== Salmo salar Glyceraldehyde-3-phosphate dehydrogenase (gapdh) ==

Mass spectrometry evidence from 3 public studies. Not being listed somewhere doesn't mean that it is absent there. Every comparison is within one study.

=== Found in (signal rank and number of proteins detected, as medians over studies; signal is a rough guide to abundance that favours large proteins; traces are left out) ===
* blood serum — #65 of 440 (1 study)
* blood plasma — #200 of 370 (1 study)
* pituitary gland — #4300 of 9400 (1 study)